**GCSH Glycine cleavage system H protein, mitochondrial, Bos taurus**

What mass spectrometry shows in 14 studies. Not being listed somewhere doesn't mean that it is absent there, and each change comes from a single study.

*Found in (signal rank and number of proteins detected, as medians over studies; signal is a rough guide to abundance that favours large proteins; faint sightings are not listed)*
- liver	rank 140 of 720 (1 study)
- rumen wall	rank 200 of 560 (1 study)
- sperm	rank 560 of 1700 (3 studies, 260 to 610)
- testis	rank 1000 of 4400 (1 study)
- soft palate epithelial cells (Bos taurus with Foot-and-mouth disease virus)	rank 810 of 2400 (1 study)
- cumulus cells	rank 810 of 2100 (1 study)
- blastocyst	rank 960 of 2200 (2 studies, 870 to 1000)
- kidney	rank 2100 of 5200 (1 study)
- arcuate nucleus	rank 2300 of 4300 (1 study)
- anterior pituitary	rank 2300 of 3800 (1 study)

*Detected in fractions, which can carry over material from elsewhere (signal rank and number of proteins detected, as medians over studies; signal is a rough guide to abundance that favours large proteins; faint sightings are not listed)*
- heart, mitochondria	rank 210 of 3500 (1 study)

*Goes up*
- corpus luteum of German Fleckvieh dairy cows; estrous cycle day 8-12 vs day 5-7: 2.5× (n=8)